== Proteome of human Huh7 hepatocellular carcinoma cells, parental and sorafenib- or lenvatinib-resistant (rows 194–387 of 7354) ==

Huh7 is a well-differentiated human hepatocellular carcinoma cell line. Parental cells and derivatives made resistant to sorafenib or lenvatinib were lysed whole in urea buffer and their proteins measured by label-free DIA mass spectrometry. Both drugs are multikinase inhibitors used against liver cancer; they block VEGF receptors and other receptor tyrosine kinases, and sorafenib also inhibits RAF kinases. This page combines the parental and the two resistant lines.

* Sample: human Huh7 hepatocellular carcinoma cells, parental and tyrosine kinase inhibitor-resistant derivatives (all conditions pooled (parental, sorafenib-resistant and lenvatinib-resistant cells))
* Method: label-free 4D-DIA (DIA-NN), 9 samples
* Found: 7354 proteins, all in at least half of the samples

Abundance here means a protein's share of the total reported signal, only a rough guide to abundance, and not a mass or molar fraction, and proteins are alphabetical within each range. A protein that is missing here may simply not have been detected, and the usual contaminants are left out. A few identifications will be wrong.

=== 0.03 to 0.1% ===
* ACAA1
* ACAA2
* ACADVL
* ACAT1
* ACOX1
* ACSL4
* ACTN4
* ADAR
* AFG3L2
* ALCAM
* ALDH18A1
* ALDH1A1
* ALDOA
* ALYREF
* ANXA4
* APOL2
* ARL8B
* ATL3
* ATP1B3
* ATP5ME
* ATP5PD
* ATP5PF
* ATXN1L
* BANF1
* BCAM
* BCAP31
* CALM1/CALM2/CALM3
* CAPZA1
* CAPZB
* CAT
* CBX5
* CCT2
* CFL2
* CKAP4
* CLTA
* COX5A
* COX5B
* CYB5B
* CYC1
* DDX21
* DHCR24
* DHRS7
* DHX9
* DLST
* DPP4
* ECI1
* EEF1B2
* EEF1G
* EIF4A1
* EIF6
* ELAVL1
* EPHX1
* EPPK1
* ERLIN2
* EWSR1
* FAF2
* FH
* FKBP11
* FKBP2
* FLNB
* GALNT2
* GNAI2
* GNB1
* GOT2
* HADHA
* HDAC1
* HNRNPAB
* HNRNPF
* HNRNPH3
* HNRNPL
* HNRNPUL2
* HSD17B10
* HSP90AA1
* ICAM1
* IDH2
* IGF2BP1
* ITGB1
* KHDRBS1
* KHSRP
* LDHA
* LETM1
* LMAN2
* LRPPRC
* MDH1
* MIF
* MRPL11
* MRPL12
* MRTO4
* MYO1B
* NDUFAB1
* NME2
* NOLC1
* NOMO2
* NUP107
* PA2G4
* PABPC1
* PC
* PDHB
* PDIA4
* PFN1
* PGRMC2
* PLIN2
* POR
* PRKDC
* PRPF19
* PSAP
* PSPC1
* PYCR2
* RAB1B
* RAB32
* RAB5C
* RAB7A
* RALY
* RAP1B
* RBBP4
* RBM14
* RPL10
* RPL10A
* RPL13A
* RPL15
* RPL17
* RPL18A
* RPL21
* RPL22
* RPL24
* RPL28
* RPL29
* RPL3
* RPL30
* RPL31
* RPL32
* RPL36A
* RPL37A
* RPL5
* RPL7
* RPL7A
* RPS10
* RPS12
* RPS13
* RPS14
* RPS15
* RPS15A
* RPS16
* RPS18
* RPS2
* RPS20
* RPS4X
* RPS6
* RPSA
* RSL1D1
* S100P
* SAFB
* SAFB2
* SDHB
* SEC61G
* SF3B2
* SLC1A5
* SLC25A1
* SLC25A24
* SND1
* SNRPB
* SNRPF
* SPCS1
* SQOR
* SRP14
* SRSF1
* SRSF4
* SRSF9
* SSBP1
* SSR4
* SSRP1
* STOML2
* STT3B
* SUCLG1
* SYNCRIP
* TAF15
* TIMM44
* TMTC3
* TOMM40
* TOP1
* TPI1
* TRA2A
* TRAP1
* TRIM28
* UQCRB
* UQCRC1
* UQCRC2
* UQCRQ
* VAMP8
* VCP
* VIL1
* XRCC5
* XRCC6
* YBX1